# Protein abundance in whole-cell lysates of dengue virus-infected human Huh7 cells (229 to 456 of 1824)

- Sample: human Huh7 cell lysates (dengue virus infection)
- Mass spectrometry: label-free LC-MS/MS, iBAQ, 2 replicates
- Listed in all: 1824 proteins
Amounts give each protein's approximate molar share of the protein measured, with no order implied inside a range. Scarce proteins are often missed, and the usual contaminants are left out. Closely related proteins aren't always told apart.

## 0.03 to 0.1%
- ACADM/PIM1 (Medium-chain specific acyl-CoA dehydrogenase, mitochondrial)
- ACADVL/COMP (Very long-chain specific acyl-CoA dehydrogenase, mitochondrial)
- ACSL3 (Fatty acid CoA ligase Acsl3)
- ACTN4 (Alpha-actinin-4)
- ACTR2 (Actin-related protein 2)
- AHCY (Adenosylhomocysteinase)
- AHNAK (Neuroblast differentiation-associated protein AHNAK)
- AK2/GALC (Adenylate kinase 2, mitochondrial)
- ALDH18A1 (Delta-1-pyrroline-5-carboxylate synthase)
- ALDOC (Fructose-bisphosphate aldolase C)
- ALYREF (THO complex subunit 4)
- ANP32A (Acidic leucine-rich nuclear phosphoprotein 32 family member A)
- ANXA5 (Annexin A5)
- APEX1 (DNA repair nuclease/redox regulator APEX1)
- APOD/ALDH2 (Apolipoprotein D)
- ARHGDIA (Rho GDP-dissociation inhibitor 1)
- ARRB1 (Beta-arrestin-1)
- ASPH (Aspartyl/asparaginyl beta-hydroxylase)
- ATIC (Bifunctional purine biosynthesis protein ATIC)
- ATP2A2 (Sarcoplasmic/endoplasmic reticulum calcium ATPase 2)
- B4DLN1 (Mitochondrial dicarboxylate carrier)
- BANF1 (Barrier-to-autointegration factor)
- BLVRB/PRDX5 (Flavin reductase (NADPH))
- BMP8B/SHMT2 (Bone morphogenetic protein 8B)
- CAPZA1 (F-actin-capping protein subunit alpha-1)
- CBX1 (Chromobox protein homolog 1)
- CCT3 (T-complex protein 1 subunit gamma)
- CCT4 (T-complex protein 1 subunit delta)
- CCT6A (T-complex protein 1 subunit zeta)
- CCT7 (T-complex protein 1 subunit eta)
- CCT8 (T-complex protein 1 subunit theta)
- CDC42 (Cell division control protein 42 homolog)
- CHCHD2/EYS (Coiled-coil-helix-coiled-coil-helix domain-containing protein 2)
- CHTOP (Chromatin target of PRMT1 protein)
- CLTA (Clathrin light chain A)
- CLTC (Clathrin heavy chain 1)
- CLU (Clusterin)
- COPS9 (COP9 signalosome complex subunit 9)
- CORO1C (Coronin-1C)
- CTSC (Dipeptidyl peptidase 1)
- CYB5A (Cytochrome b5)
- CYB5R3/GSR (NADH-cytochrome b5 reductase 3)
- CYCS (Cytochrome c)
- DAD1 (Dolichyl-diphosphooligosaccharide--protein glycosyltransferase subunit DAD1)
- DAZAP1 (DAZ-associated protein 1)
- DBI (Acyl-CoA-binding protein)
- DBN1 (Drebrin)
- DHX15 (ATP-dependent RNA helicase DHX15)
- DHX9 (ATP-dependent RNA helicase A)
- DIABLO/GDF3 (Diablo IAP-binding mitochondrial protein)
- DSTN (Destrin)
- EIF3F (Eukaryotic translation initiation factor 3 subunit F)
- EIF6 (Eukaryotic translation initiation factor 6)
- ESYT1 (Extended synaptotagmin-1)
- ETFB (Electron transfer flavoprotein subunit beta)
- FAF2 (FAS-associated factor 2)
- FAU (Ubiquitin-like FUBI-ribosomal protein eS30 fusion protein)
- FDFT1 (Squalene synthase)
- FKBP11 (Peptidyl-prolyl cis-trans isomerase FKBP11)
- FKBP1A (Peptidyl-prolyl cis-trans isomerase FKBP1A)
- FLNA (Filamin-A)
- FN1 (Fibronectin)
- FTL (Ferritin light chain)
- FUS (RNA-binding protein FUS)
- GGA1/STOML2 (ADP-ribosylation factor-binding protein GGA1)
- GNAI3 (Guanine nucleotide-binding protein G(i) subunit alpha-3)
- GNAT1 (Guanine nucleotide-binding protein G(t) subunit alpha-1)
- GNB2 (Guanine nucleotide-binding protein G(I)/G(S)/G(T) subunit beta-2)
- GPI (Glucose-6-phosphate isomerase)
- GPR32 (Probable G-protein coupled receptor 32)
- H1-5 (Histone H1.5)
- H2AX/H2AC1/H2AC21 (Histone H2AX)
- HACD3 (Very-long-chain (3R)-3-hydroxyacyl-CoA dehydratase 3)
- HDGF (Hepatoma-derived growth factor)
- HNRNPA0 (Heterogeneous nuclear ribonucleoprotein A0)
- HNRNPDL (Heterogeneous nuclear ribonucleoprotein D-like)
- HNRNPF (Heterogeneous nuclear ribonucleoprotein F)
- HNRNPH3 (Heterogeneous nuclear ribonucleoprotein H3)
- HPRT1/GOT2 (Hypoxanthine-guanine phosphoribosyltransferase)
- HSD17B11 (Estradiol 17-beta-dehydrogenase 11)
- HSD17B4 (Peroxisomal multifunctional enzyme type 2)
- HSPA4 (Heat shock 70 kDa protein 4)
- HYOU1 (Hypoxia up-regulated protein 1)
- IDH1 (Isocitrate dehydrogenase [NADP] cytoplasmic)
- IGF2BP1 (Insulin-like growth factor 2 mRNA-binding protein 1)
- ILF2 (Interleukin enhancer-binding factor 2)
- ITGB1 (Integrin beta-1)
- KHSRP (Far upstream element-binding protein 2)
- KPNA2 (Importin subunit alpha-1)
- KPNA4 (Importin subunit alpha-3)
- KRT19 (Keratin, type I cytoskeletal 19)
- LAP3 (Cytosol aminopeptidase)
- LASP1 (LIM and SH3 domain protein 1)
- LMAN2 (Vesicular integral-membrane protein VIP36)
- LMNA (Prelamin-A/C)
- LMNB1 (Lamin-B1)
- LRPAP1 (Alpha-2-macroglobulin receptor-associated protein)
- LRRC59 (Leucine-rich repeat-containing protein 59)
- MATR3 (Matrin-3)
- MIX23 (Protein MIX23)
- MLEC (Malectin)
- MSMO1 (Methylsterol monooxygenase 1)
- MT-CO2 (Cytochrome c oxidase subunit 2)
- MTCH2 (Mitochondrial carrier homolog 2)
- MTNR1A (Melatonin receptor type 1A)
- MTTP (Microsomal triglyceride transfer protein large subunit)
- MTX2 (Metaxin-2)
- MYH9 (Myosin-9)
- MYL12A/MYL12B/MYL9 (Myosin regulatory light chain 12A)
- NAP1L1 (Nucleosome assembly protein 1-like 1)
- NDRG1 (Protein NDRG1)
- NES (Nestin)
- NME1 (Nucleoside diphosphate kinase A)
- NUTF2 (Nuclear transport factor 2)
- P29991 (Genome polyprotein) from Dengue virus type 2
- P4HA1 (Prolyl 4-hydroxylase subunit alpha-1)
- PA2G4 (Proliferation-associated protein 2G4)
- PABPC1 (Polyadenylate-binding protein 1)
- PAICS (Bifunctional phosphoribosylaminoimidazole carboxylase/phosphoribosylaminoimidazole succinocarboxamide synthetase)
- PARK7 (Parkinson disease protein 7)
- PARP1 (Poly [ADP-ribose] polymerase 1)
- PCBP2 (Poly(rC)-binding protein 2)
- PCNA (Proliferating cell nuclear antigen)
- PGD/RND2 (6-phosphogluconate dehydrogenase, decarboxylating)
- PGRMC1 (Membrane-associated progesterone receptor component 1)
- PHB2 (Prohibitin-2)
- PON2 (Serum paraoxonase/arylesterase 2)
- PPP1CA (Serine/threonine-protein phosphatase PP1-alpha catalytic subunit)
- PPP2R1A (Serine/threonine-protein phosphatase 2A 65 kDa regulatory subunit A alpha isoform)
- PRDX6 (Peroxiredoxin-6)
- PRKDC (DNA-dependent protein kinase catalytic subunit)
- PRPF19 (Pre-mRNA-processing factor 19)
- PSMA4 (Proteasome subunit alpha type-4)
- PSMB6 (Proteasome subunit beta type-6)
- PTBP1 (Polypyrimidine tract-binding protein 1)
- RAB5C (Ras-related protein Rab-5C)
- RAC1/RAC3/RAC2 (Ras-related C3 botulinum toxin substrate 1)
- RAD23B (UV excision repair protein RAD23 homolog B)
- RANBP1 (Ran-specific GTPase-activating protein)
- RAP1B/RAP1BL (Ras-related protein Rap-1b)
- RBBP4 (Histone-binding protein RBBP4)
- RBBP7 (Histone-binding protein RBBP7)
- RCC1 (Regulator of chromosome condensation)
- RCN2 (Reticulocalbin-2)
- RHOA (Transforming protein RhoA)
- RPL12 (Large ribosomal subunit protein uL11)
- RPL17 (Large ribosomal subunit protein uL22)
- RPL24 (Large ribosomal subunit protein eL24)
- RPL31 (Large ribosomal subunit protein eL31)
- RPL34 (Large ribosomal subunit protein eL34)
- RPL36AL (Ribosomal protein eL42-like)
- RPL37A (Large ribosomal subunit protein eL43)
- RPL4 (Large ribosomal subunit protein uL4)
- RPL9 (Large ribosomal subunit protein uL6)
- RPS10 (Small ribosomal subunit protein eS10)
- RPS11 (Small ribosomal subunit protein uS17)
- RPS13 (Small ribosomal subunit protein uS15)
- RPS15A (Small ribosomal subunit protein uS8)
- RPS16 (Small ribosomal subunit protein uS9)
- RPS19 (Small ribosomal subunit protein eS19)
- RPS20 (Small ribosomal subunit protein uS10)
- RPS9 (Small ribosomal subunit protein uS4)
- RRBP1 (Ribosome-binding protein 1)
- RTN3 (Reticulon-3)
- SCP2 (Sterol carrier protein 2)
- SEC13 (Protein SEC13 homolog)
- SEC22B (Vesicle-trafficking protein SEC22b)
- SEC61A1 (Protein transport protein Sec61 subunit alpha isoform 1)
- SEC61B (Protein transport protein Sec61 subunit beta)
- SERBP1 (SERPINE1 mRNA-binding protein 1)
- SF3B3 (Splicing factor 3B subunit 3)
- SFXN1 (Sideroflexin-1)
- SKP1 (S-phase kinase-associated protein 1)
- SLC25A13 (Electrogenic aspartate/glutamate antiporter SLC25A13, mitochondrial)
- SLC25A5 (ADP/ATP translocase 2)
- SLC3A2 (Amino acid transporter heavy chain SLC3A2)
- SLIRP/CHST5 (SRA stem-loop-interacting RNA-binding protein, mitochondrial)
- SNRNP70 (U1 small nuclear ribonucleoprotein 70 kDa)
- SNRPA (U1 small nuclear ribonucleoprotein A)
- SNRPA1 (U2 small nuclear ribonucleoprotein A')
- SNRPB/SNRPN (Small nuclear ribonucleoprotein-associated proteins B and B')
- SNRPC (U1 small nuclear ribonucleoprotein C)
- SNRPD2 (Small nuclear ribonucleoprotein Sm D2)
- SNU13 (NHP2-like protein 1)
- SOD1 (Superoxide dismutase [Cu-Zn])
- SOD2/PRNP (Superoxide dismutase [Mn], mitochondrial)
- SPTAN1 (Spectrin alpha chain, non-erythrocytic 1)
- SRP14 (Signal recognition particle 14 kDa protein)
- SRP9 (Signal recognition particle 9 kDa protein)
- SRPRB (Signal recognition particle receptor subunit beta)
- SRSF2 (Serine/arginine-rich splicing factor 2)
- SRSF6 (Serine/arginine-rich splicing factor 6)
- SSR1 (Translocon-associated protein subunit alpha)
- ST13/ST13P4/ST13P5 (Hsc70-interacting protein)
- STMN1 (Stathmin)
- STOM (Stomatin)
- SUMO1 (Small ubiquitin-related modifier 1)
- SURF4 (Surfeit locus protein 4)
- SYNCRIP (Heterogeneous nuclear ribonucleoprotein Q)
- TAGLN2 (Transgelin-2)
- TCP1 (T-complex protein 1 subunit alpha)
- TFF3/KHDRBS1 (Trefoil factor 3)
- TFRC (Transferrin receptor protein 1)
- TKT (Transketolase)
- TMED10 (Transmembrane emp24 domain-containing protein 10)
- TMED2 (Transmembrane emp24 domain-containing protein 2)
- TMED9 (Transmembrane emp24 domain-containing protein 9)
- TMEM256 (Transmembrane protein 256)
- TMOD3 (Tropomodulin-3)
- TMPO (Lamina-associated polypeptide 2, isoforms beta/gamma)
- TMX2 (Thioredoxin-related transmembrane protein 2)
- TOMM22 (Mitochondrial import receptor subunit TOM22 homolog)
- TOMM40 (Mitochondrial import receptor subunit TOM40 homolog)
- TPM3 (Tropomyosin alpha-3 chain)
- TRA2B (Transformer-2 protein homolog beta)
- TRIM28 (Transcription intermediary factor 1-beta)
- TUBB6 (Tubulin beta-6 chain)
- TXN (Thioredoxin)
- TXNDC12 (Thioredoxin domain-containing protein 12)
- TXNDC17 (Thioredoxin domain-containing protein 17)
- U2AF1/SPTBN1 (Splicing factor U2AF 35 kDa subunit)
- U2AF2 (Splicing factor U2AF 65 kDa subunit)
- UQCRB (Cytochrome b-c1 complex subunit 7)
- VAMP3/VAMP2 (Vesicle-associated membrane protein 3)
- VAPA (Vesicle-associated membrane protein-associated protein A)
- VIL1 (Villin-1)
- WDR1 (WD repeat-containing protein 1)
- XRCC6 (X-ray repair cross-complementing protein 6)